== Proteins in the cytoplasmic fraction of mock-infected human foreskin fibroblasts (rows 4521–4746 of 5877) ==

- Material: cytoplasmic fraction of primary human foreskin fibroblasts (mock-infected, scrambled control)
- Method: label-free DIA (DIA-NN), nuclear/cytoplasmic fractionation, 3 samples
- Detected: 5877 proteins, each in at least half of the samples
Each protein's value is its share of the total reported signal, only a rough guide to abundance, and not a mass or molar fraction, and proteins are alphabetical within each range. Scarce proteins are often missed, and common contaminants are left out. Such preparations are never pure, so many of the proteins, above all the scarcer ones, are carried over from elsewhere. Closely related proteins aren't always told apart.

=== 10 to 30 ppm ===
gene_name	protein	annotated_in
ABHD17B	Alpha/beta hydrolase domain-containing protein 17B	cell membrane and recycling endosome membrane
ACOT11	Acyl-coenzyme A thioesterase 11	mitochondrion and cytoplasm
AGO1	Protein argonaute-1	cytoplasm and p-body
AGO3	Protein argonaute-3	cytoplasm and p-body
AHCTF1	Protein ELYS	cytoplasm and nucleus
AKAP17A	A-kinase anchor protein 17A	nucleus
AKAP8L	A-kinase anchor protein 8-like	nucleus and pml body
ALG8	Dolichyl pyrophosphate Glc1Man9GlcNAc2 alpha-1,3-glucosyltransferase	endoplasmic reticulum
ANAPC4	Anaphase-promoting complex subunit 4	nucleus
ANK2	Ankyrin-2	cytoplasm and cytoskeleton
ANKZF1	tRNA endonuclease ANKZF1	cytoplasm
ARHGAP22	Rho GTPase-activating protein 22	cytoplasm and nucleus
ARHGEF18	Rho guanine nucleotide exchange factor 18	cytoplasm and cytoskeleton
ASNSD1	Asparagine synthetase domain-containing protein 1	
ATP6AP2	Renin receptor	endoplasmic reticulum and lysosome
ATP8B2	Phospholipid-transporting ATPase ID	cell membrane and endoplasmic reticulum
BAZ1A	Bromodomain adjacent to zinc finger domain protein 1A	nucleus
BCAS2	Pre-mRNA-splicing factor SPF27	nucleus and nucleolus
BCL2L2	Bcl-2-like protein 2	mitochondrion
BET1	BET1 homolog	endoplasmic reticulum and Golgi
BGN	Biglycan	secreted and extracellular space
BIRC2	Baculoviral IAP repeat-containing protein 2	cytoplasm and nucleus
BLOC1S1	Biogenesis of lysosome-related organelles complex 1 subunit 1	mitochondrion and cytoplasm
C11orf98	Uncharacterized protein C11orf98	
C6orf47	Uncharacterized protein C6orf47	
C8orf33	UPF0488 protein C8orf33	
CASKIN2	Caskin-2	cytoplasm
CCDC90B	Coiled-coil domain-containing protein 90B, mitochondrial	mitochondrion
CCDC9B	Coiled-coil domain-containing protein 9B	
CDC16	Cell division cycle protein 16 homolog	cytoplasm and cytoskeleton
CDK9	Cyclin-dependent kinase 9	nucleus and cytoplasm
CDR2L	Cerebellar degeneration-related protein 2-like	
CELF2	CUGBP Elav-like family member 2	nucleus and cytoplasm
CEP170B	Centrosomal protein of 170 kDa protein B	cytoplasm and cytoskeleton
CHST14	Carbohydrate sulfotransferase 14	Golgi
CIC	Protein capicua homolog	nucleus
CLASP2	CLIP-associating protein 2	cytoplasm and cytoskeleton
CLN3	Battenin	lysosome and late endosome
CNOT8	CCR4-NOT transcription complex subunit 8	cytoplasm and nucleus
CPSF3	Cleavage and polyadenylation specificity factor subunit 3	nucleus
CSTF3	Cleavage stimulation factor subunit 3	nucleus
CTR9	RNA polymerase-associated protein CTR9 homolog	nucleus
DCUN1D1	DCN1-like protein 1	nucleus and cytoplasm
DDX18	ATP-dependent RNA helicase DDX18	nucleus and nucleolus
DDX19B	ATP-dependent RNA helicase DDX19B	cytoplasm and nucleus
DDX20	Probable ATP-dependent RNA helicase DDX20	cytoplasm and nucleus
DDX41	Probable ATP-dependent RNA helicase DDX41	nucleus and cytoplasm
DDX47	Probable ATP-dependent RNA helicase DDX47	nucleus and nucleolus
DDX50	ATP-dependent RNA helicase DDX50	nucleus and nucleolus
DDX56	Probable ATP-dependent RNA helicase DDX56	nucleus and nucleolus
DHX40	Probable ATP-dependent RNA helicase DHX40	
DIDO1	Death-inducer obliterator 1	cytoplasm and nucleus
DIS3L2	DIS3-like exonuclease 2	cytoplasm and p-body
DNM3	Dynamin-3	cytoplasm and cytoskeleton
DPY19L4	Probable C-mannosyltransferase DPY19L4	membrane
DTNBP1	Dysbindin	cytoplasm and cytoplasmic vesicle membrane
EDIL3	EGF-like repeat and discoidin I-like domain-containing protein 3	secreted
EGLN1	Egl nine homolog 1	cytoplasm and nucleus
EIF4ENIF1	Eukaryotic translation initiation factor 4E transporter	cytoplasm and p-body
ERCC4	DNA repair endonuclease XPF	nucleus and chromosome
EVI5	Ecotropic viral integration site 5 protein homolog	nucleus and cytoplasm
EXOSC8	Exosome complex component RRP43	cytoplasm and nucleus
FAM120B	Constitutive coactivator of peroxisome proliferator-activated receptor gamma	nucleus
FASTKD5	FAST kinase domain-containing protein 5, mitochondrial	mitochondrion
FBN2	Fibrillin-2	secreted and extracellular space
FHIP2B	FHF complex subunit HOOK-interacting protein 2B	
FZD7	Frizzled-7	cell membrane and endosome membrane
GCAT	2-amino-3-ketobutyrate coenzyme A ligase, mitochondrial	mitochondrion and nucleus
GCLC	Glutamate--cysteine ligase catalytic subunit	
GID8	Glucose-induced degradation protein 8 homolog	cytoplasm and nucleus
GNAL/GNAS	Guanine nucleotide-binding protein G(olf) subunit alpha	cell membrane
GNPAT	Dihydroxyacetone phosphate acyltransferase	peroxisome
GOLGA1	Golgin subfamily A member 1	Golgi and cytoplasmic vesicle
GOLGA7	Golgin subfamily A member 7	Golgi
GOLM2	Protein GOLM2	membrane
GPR107	Protein GPR107	cell membrane and Golgi
GPR180	Integral membrane protein GPR180	membrane
GPRC5A	Retinoic acid-induced protein 3	cell membrane and cytoplasmic vesicle membrane
GRB10	Growth factor receptor-bound protein 10	cytoplasm
GSTM4	Glutathione S-transferase Mu 4	cytoplasm
GSTM5	Glutathione S-transferase Mu 5	cytoplasm
GSTZ1	Maleylacetoacetate isomerase	cytoplasm
GTF3C2	General transcription factor 3C polypeptide 2	nucleus
HDDC3	Guanosine-3',5'-bis(diphosphate) 3'-pyrophosphohydrolase MESH1	
HDHD3	Haloacid dehalogenase-like hydrolase domain-containing protein 3	
HEXIM1	Protein HEXIM1	nucleus and cytoplasm
HLCS	Biotin--protein ligase	cytoplasm and mitochondrion
HPF1	Histone PARylation factor 1	chromosome and nucleus
HTATSF1	17S U2 SnRNP complex component HTATSF1	nucleus and chromosome
IDUA	Alpha-L-iduronidase	lysosome
IFITM2	Interferon-induced transmembrane protein 2	cell membrane and lysosome
IQSEC1	IQ motif and SEC7 domain-containing protein 1	cytoplasm and nucleus
ITGA8	Integrin alpha-8	membrane and cell membrane
JMY	Junction-mediating and -regulatory protein	nucleus and cytoplasmic vesicle
KCTD9	BTB/POZ domain-containing protein KCTD9	
KIF1C	Kinesin-like protein KIF1C	cytoplasm and cytoskeleton
KRAS	GTPase KRas	cell membrane and endomembrane system
LARP6	La-related protein 6	cytoplasm and nucleus
LPAR1	Lysophosphatidic acid receptor 1	cell surface and cell membrane
LTBP2	Latent-transforming growth factor beta-binding protein 2	secreted and extracellular space
LZTR1	Leucine-zipper-like transcriptional regulator 1	endomembrane system and recycling endosome
MAFF	Transcription factor MafF	nucleus
MAGEC1	Melanoma-associated antigen C1	cytoplasm
MAP7	Ensconsin	cytoplasm and perinuclear region
MAP7D3	MAP7 domain-containing protein 3	cytoplasm and cytoskeleton
MAPK8	Mitogen-activated protein kinase 8	cytoplasm and nucleus
MAX	Protein max	nucleus and cell projection
MED15	Mediator of RNA polymerase II transcription subunit 15	cytoplasm and nucleus
MEF2D	Myocyte-specific enhancer factor 2D	nucleus
METTL14	N(6)-adenosine-methyltransferase non-catalytic subunit METTL14	nucleus
METTL3	N(6)-adenosine-methyltransferase catalytic subunit METTL3	nucleus and cytoplasm
MFSD5	Molybdate-anion transporter	cell membrane
MICAL3	[F-actin]-monooxygenase MICAL3	cytoplasm and cell cortex
MITD1	MIT domain-containing protein 1	late endosome membrane and midbody
MKLN1	Muskelin	cytoplasm and cytosol
MORC3	MORC family CW-type zinc finger protein 3	nucleus and nucleoplasm
MPDZ	Multiple PDZ domain protein	cell membrane and apical cell membrane
MRM3	rRNA methyltransferase 3, mitochondrial	mitochondrion
MRPS18B	Small ribosomal subunit protein mS40	mitochondrion
MSRB2	Methionine-R-sulfoxide reductase B2, mitochondrial	mitochondrion
MTHFR	Methylenetetrahydrofolate reductase (NADPH)	
MTMR10	Myotubularin-related protein 10	
MTMR3	Phosphatidylinositol-3,5-bisphosphate 3-phosphatase MTMR3	cytoplasm and cytosol
MYCBP2	E3 ubiquitin-protein ligase MYCBP2	nucleus and cell projection
MYO5C/MYO5A	Unconventional myosin-Vc	
MZT2B	Mitotic-spindle organizing protein 2B	cytoplasm and cytoskeleton
NAA30	N-alpha-acetyltransferase 30	cytoplasm and nucleus
NADSYN1	Glutamine-dependent NAD(+) synthetase	
NDEL1	Nuclear distribution protein nudE-like 1	cytoplasm and cytoskeleton
NEXN	Nexilin	cytoplasm and cytoskeleton
NFIC	Nuclear factor 1 C-type	nucleus
NFKBIA	NF-kappa-B inhibitor alpha	cytoplasm and nucleus
NLE1	Notchless protein homolog 1	nucleus and nucleolus
NRBF2	Nuclear receptor-binding factor 2	nucleus and cytoplasm
NT5C3B	7-methylguanosine phosphate-specific 5'-nucleotidase	cytoplasm
NUDT18	8-oxo-dGDP phosphatase NUDT18	
NUP85	Nuclear pore complex protein Nup85	nucleus and nuclear pore complex
OCC1	Overexpressed in colon carcinoma 1 protein	
OXR1	Oxidation resistance protein 1	mitochondrion
P2RX4	P2X purinoceptor 4	cell membrane and lysosome
P4HTM	Transmembrane prolyl 4-hydroxylase	endoplasmic reticulum
PAAF1	Proteasomal ATPase-associated factor 1	
PARN	Poly(A)-specific ribonuclease PARN	nucleus and cytoplasm
PDPK1	3-phosphoinositide-dependent protein kinase 1	cytoplasm and nucleus
PEX6	Peroxisomal ATPase PEX6	cytoplasm and cytosol
PFDN4	Prefoldin subunit 4	nucleus and cytoplasm
PHF6	PHD finger protein 6	nucleus and nucleolus
PHKA2	Phosphorylase b kinase regulatory subunit alpha, liver isoform	cell membrane
PLCD3	1-phosphatidylinositol 4,5-bisphosphate phosphodiesterase delta-3	membrane and cytoplasm
PLD1	Phospholipase D1	cytoplasm and perinuclear region
PLEKHF2	Pleckstrin homology domain-containing family F member 2	early endosome membrane and endoplasmic reticulum
PLRG1	Pleiotropic regulator 1	nucleus
POLA2	DNA polymerase alpha subunit B	nucleus
POLD3	DNA polymerase delta subunit 3	cytoplasm and nucleus
POLR2D	DNA-directed RNA polymerase II subunit RPB4	nucleus
PPIE	Peptidyl-prolyl cis-trans isomerase E	nucleus
PPP1R3D	Protein phosphatase 1 regulatory subunit 3D	
PPP4R3B/PPP4R3A	Serine/threonine-protein phosphatase 4 regulatory subunit 3B	cytoplasm and cytoskeleton
PRKAR2B	cAMP-dependent protein kinase type II-beta regulatory subunit	cytoplasm and cell membrane
PRMT3	Protein arginine N-methyltransferase 3	cytoplasm and cytosol
PRPF4	U4/U6 small nuclear ribonucleoprotein Prp4	nucleus
PRXL2B	Prostamide/prostaglandin F synthase	cytoplasm and cytosol
PSME3IP1	PSME3-interacting protein	nucleus
PTPRK	Receptor-type tyrosine-protein phosphatase kappa	cell junction and adherens junction
R3HDM1	R3H domain-containing protein 1	
RAB24	Ras-related protein Rab-24	cytoplasm and cytosol
RAB30	Ras-related protein Rab-30	membrane and Golgi
RASA4	Ras GTPase-activating protein 4	cytoplasm and cytosol
RASSF8	Ras association domain-containing protein 8	
RBM12B	RNA-binding protein 12B	
RBM17	Splicing factor 45	nucleus
RBM22	Pre-mRNA-splicing factor RBM22	nucleus and cytoplasm
RBM4	RNA-binding protein 4	nucleus and nucleolus
RBM42	RNA-binding protein 42	nucleus and cytoplasm
RFX1	MHC class II regulatory factor RFX1	nucleus
RHBDF1	Inactive rhomboid protein 1	endoplasmic reticulum and Golgi
RICTOR	Rapamycin-insensitive companion of mTOR	cell membrane and endoplasmic reticulum
RMND1	Required for meiotic nuclear division protein 1 homolog	mitochondrion
RNF20	E3 ubiquitin-protein ligase BRE1A	nucleus
RNPS1	RNA-binding protein with serine-rich domain 1	nucleus and cytoplasm
RPL26L1	Ribosomal protein uL24-like	
RPS6KA4	Ribosomal protein S6 kinase alpha-4	nucleus
SAP18	Histone deacetylase complex subunit SAP18	nucleus and cytoplasm
SELENON	Selenoprotein N	endoplasmic reticulum
SENP2	Sentrin-specific protease 2	nucleus and nuclear pore complex
SETD2	Histone-lysine N-methyltransferase SETD2	nucleus and chromosome
SH3BP1	SH3 domain-binding protein 1	cell projection and cell junction
SHCBP1	SHC SH2 domain-binding protein 1	midbody and cytoplasm
SHKBP1	SH3KBP1-binding protein 1	lysosome
SIN3A	Paired amphipathic helix protein Sin3a	nucleus and nucleolus
SIPA1L3	Signal-induced proliferation-associated 1-like protein 3	apical cell membrane
SLC20A1	Sodium-dependent phosphate transporter 1	cell membrane
SLC25A16	Solute carrier family 25 member 16	mitochondrion
SLC30A6	Zinc transporter 6	Golgi
SMARCC1	SWI/SNF complex subunit SMARCC1	nucleus and cytoplasm
SMG6	Telomerase-binding protein EST1A	nucleus and nucleolus
SMURF2	E3 ubiquitin-protein ligase SMURF2	nucleus and cytoplasm
SNRNP40	U5 small nuclear ribonucleoprotein 40 kDa protein	nucleus
ST3GAL1	CMP-N-acetylneuraminate-beta-galactosamide-alpha-2,3-sialyltransferase 1	Golgi and secreted
STARD9	StAR-related lipid transfer protein 9	cytoplasm and cytoskeleton
STX18	Syntaxin-18	endoplasmic reticulum and Golgi
TASOR2	Protein TASOR 2	
TBC1D10B	TBC1 domain family member 10B	cytoplasm and cell membrane
TBC1D24	TBC1 domain family member 24	cell membrane and cytoplasm
TBX3	T-box transcription factor TBX3	nucleus
TCP11L1	T-complex protein 11-like protein 1	
TENM1	Teneurin-1	cell membrane and nucleus
TMEM63B	Mechanosensitive cation channel TMEM63B	cell membrane and endoplasmic reticulum
TNFRSF10B	Tumor necrosis factor receptor superfamily member 10B	membrane
TP53RK	EKC/KEOPS complex subunit TP53RK	cytoplasm and nucleus
TRABD	TraB domain-containing protein	
TRIM2	Tripartite motif-containing protein 2	cytoplasm
TSC1	Hamartin	lysosome and cytoplasm
TTC39B	Tetratricopeptide repeat protein 39B	
TXNDC15	Thioredoxin domain-containing protein 15	cell projection and cilium membrane
UBE2G1	Ubiquitin-conjugating enzyme E2 G1	
UBR7	Putative E3 ubiquitin-protein ligase UBR7	
UBTD2/UBTD1	Ubiquitin domain-containing protein 2	cytoplasm
UGCG	Ceramide glucosyltransferase	Golgi
VIPAS39	Spermatogenesis-defective protein 39 homolog	cytoplasm and cytoplasmic vesicle
WDR41	WD repeat-containing protein 41	cytoplasm
WDR45B	WD repeat domain phosphoinositide-interacting protein 3	preautophagosomal structure and lysosome
WRNIP1	ATPase WRNIP1	nucleus and cytoplasm
XYLB	Xylulose kinase	
ZHX1	Zinc fingers and homeoboxes protein 1	nucleus
ZZEF1	Zinc finger ZZ-type and EF-hand domain-containing protein 1	